**Mus musculus Calcrl, Calcitonin gene-related peptide type 1 receptor**

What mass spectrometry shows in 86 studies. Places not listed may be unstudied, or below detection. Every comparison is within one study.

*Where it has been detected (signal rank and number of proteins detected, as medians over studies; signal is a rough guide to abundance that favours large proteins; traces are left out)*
  lung endothelial cells — rank 150 of 900 (1 study)
  lung — rank 640 of 5700 (19 studies, middle half 490 to 920)
  glomerular endothelial cells — rank 750 of 4000 (1 study)
  bEnd.3 cells — rank 1000 of 5300 (2 studies, 710 to 1300)
  liver sinusoidal endothelial cells — rank 1400 of 6500 (1 study)
  Hoxb8 progenitor cells — rank 1200 of 4800 (1 study)
  Hepa 1-6 cells — rank 1200 of 4500 (1 study)
  liver-recruited macrophages — rank 1300 of 4600 (1 study)
  liver endothelial cells — rank 1200 of 4100 (1 study)
  kidney glomerulus — rank 1800 of 8800 (1 study)
  lung neutrophils — rank 1200 of 3800 (1 study)
  hematopoietic progenitor cells — rank 2000 of 6600 (1 study)
  lung tumor — rank 1900 of 5500 (1 study)
  glomeruli — rank 3100 of 9700 (1 study)
  brain endothelial cells — rank 2600 of 6400 (2 studies, 2400 to 2800)
  glomerulus — rank 2200 of 4200 (3 studies, 1900 to 3900)
  heart left ventricle — rank 3000 of 5000 (1 study)
  fetal liver HSPCs — rank 2600 of 3800 (1 study)
  peritoneal macrophages — rank 3600 of 6800 (1 study)
  cerebellum — rank 3900 of 6700 (2 studies, 3700 to 4000)
  spinal cord stem cell cultures — rank 3400 of 4900 (1 study)
  blood progenitor cells — rank 4400 of 8300 (1 study)
  kidney — rank 4100 of 6800 (7 studies, 3400 to 6300)
  liver — rank 4100 of 6700 (12 studies, middle half 3500 to 4600)
  CD8+ T cells — rank 4100 of 6500 (1 study)
  spleen — rank 4900 of 8300 (3 studies, 3500 to 5700)
  thoracic aorta — rank 4900 of 7900 (1 study)
  colon — rank 5200 of 8700 (2 studies, 5100 to 5400)
  Th2 cells — rank 4900 of 7200 (1 study)
  stomach — rank 5300 of 7700 (3 studies, 4700 to 5600)
  spinal cord macrophages — rank 5600 of 8400 (1 study)
  microglia — rank 5800 of 8500 (2 studies, 4800 to 6700)
  IMG microglial cells — rank 5700 of 8100 (1 study)
  brain — rank 6800 of 10000 (2 studies, 6500 to 7100)

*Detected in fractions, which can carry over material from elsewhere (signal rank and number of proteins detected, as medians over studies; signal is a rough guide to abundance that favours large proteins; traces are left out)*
  M1 myeloid leukemia cells, cell surface — rank 89 of 800 (1 study)
  dermal microvascular endothelial cells, extracellular vesicles — rank 320 of 3300 (1 study)
  small intestinal epithelial cells, membranes — rank 500 of 6400 (1 study)
  lung, nuclear extract — rank 580 of 7400 (1 study)
  lung, extracellular vesicles — rank 410 of 2600 (1 study)
  lung, integral membranes — rank 460 of 2200 (1 study)
  bone marrow, membranes — rank 1000 of 8900 (1 study)
  induced regulatory T cells, cell surface — rank 530 of 2400 (1 study)
  brain microvessels, microvascular fragments — rank 2500 of 9100 (1 study)

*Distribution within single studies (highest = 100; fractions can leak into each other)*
  glomerular endothelial cells 100, mesangial cells 2
  lung 100
  lung 100, spleen 8, gonadal adipose tissue 7, stomach 6, down to brain 2
  dorsal spinal cord 100, paw skin 35, dorsal root ganglion 24, sciatic nerve 22

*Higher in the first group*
  Compound 27 Elovl1 inhibitor (7 days) vs vehicle [membrane fraction of bone marrow cells from INR leukemic mice co-cultured with bone marrow endothelial cells]: 1.5-fold (n=3)
  CD3/CD28 activation for 48 h vs non-stimulated, empty vector [primary CD4+ T cells from mice transduced with an empty vector]: 1.9-fold (n=4)
  Elp3 knockout vs control, both DMSO [mouse EPP2 pancreatic cancer cells with doxycycline-induced Cas9]: 1.6-fold (n=5)
  Elp3 knockout vs control, both with 50 nM rapamycin [mouse EPP2 pancreatic cancer cells with doxycycline-induced Cas9]: 2.1-fold (n=5)
  LPS (24 h) vs untreated, in Kdm5b knockout cells [immortalized adult-derived mouse microglial (IMG) cells]: 2.2-fold (n=3)
  pirfenidone vs vehicle in Nedd4-2 conditional knockout mice [lungs of adult mice with doxycycline-inducible Nedd4-2 deletion in lung epithelial cells and littermate controls]: 1.6-fold (n=8)
  IFN-γ and LPS (24 h) vs untreated [mouse RAW264.7 macrophage cell line]: 3.5-fold (n=3, technical repeats)
  LPS vs untreated, in ROSA control knockout cells [RAW264.7-Dox-Cas9 mouse macrophage cells with Cas9 induced by doxycycline]: 3.3-fold (n=3)
  chronic hypoxia added to high-fat diet and L-NAME vs high-fat diet and L-NAME alone [right ventricle of adult mice]: quantified only in RV RV-HFpEF (n=5)

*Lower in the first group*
  day 4 neutrophils vs day 0 progenitors, control cells [neutrophils differentiated from mouse Hoxb8 cells for 4 days vs mouse Hoxb8 cell-derived progenitors, before differentiation]: 5.2-fold (n=3)
  4 weeks vs 1 week of age [kidney of C57BL/6J mice]: 1.7-fold (n=10)
  DEN-induced tumor vs nontumor tissue of DEN-treated mice [mitochondria isolated from liver of adult C3H/HeJ mice]: 2.1-fold (n=9)
  hepatocyte Tsc1 knockout with RagA GTP vs wild type [livers of adult female mice after 24 h fasting]: 2.1-fold (n=4)
  Nedd4-2 conditional knockout vs control, both on vehicle food [lungs of adult mice with doxycycline-inducible Nedd4-2 deletion in lung epithelial cells and littermate controls]: 2-fold (n=8)
  bleomycin-induced fibrosis at day 28 vs healthy day 0 [lung tissue of mice]: 2-fold (n=4)
  bleomycin vs saline, in Vcan heterozygous mice [lung tissue of mice]: 2.4-fold (n=3)
  bleomycin (21 days) vs PBS, in wild type [lung of adult C57BL/6J mice]: 1.6-fold (n=3)
  IL-4 (48 h) vs untreated [mouse RAW264.7 macrophage cell line]: 4-fold (n=3, technical repeats)
  Psmb7 knockout vs ROSA control knockout, both stimulated with LPS [RAW264.7-Dox-Cas9 mouse macrophage cells with Cas9 induced by doxycycline]: 1.9-fold (n=3)

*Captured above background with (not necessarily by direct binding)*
  FZD4-BioID pull-down vs GFP-BioID pull-down [streptavidin pull-downs of V5-FZD4-BioID from mouse bEnd.3 brain endothelial cells vs streptavidin pull-downs of GFP-BioID from mouse bEnd.3 brain endothelial cells]: 4.2-fold (n=2)

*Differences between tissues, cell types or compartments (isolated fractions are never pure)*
  isolated brain endothelial cells vs full brain tissue [Mus musculus]: 5.4-fold higher (n=4)
  cerebellum vs frontal cortex [Mus musculus]: 2.4-fold higher (n=8)
  dorsal spinal cord vs dorsal root ganglia [Mus musculus]: 4.2-fold higher (n=6)
  lung vs kidney [Mus musculus]: quantified only in lung (n=3)
  lung vs liver, ZT7 [Mus musculus nuclear extract]: 27-fold higher (n=3)
  lung vs liver, ZT10 [Mus musculus nuclear extract]: 18-fold higher (n=3)
  mesangial cells vs endothelial cells [Mus musculus]: 32-fold lower (n=5)
  podocytes vs endothelial cells [Mus musculus]: quantified only in endothelial (n=5)

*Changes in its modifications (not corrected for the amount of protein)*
  T322 and/or S327 and/or Y330 phosphorylation (Q9R1W5): day 3 vs day 1 after plating, wild-type Erk1 [mouse NIH3T3 cell clones stably expressing human Erk1]: 5.8-fold lower (n=3)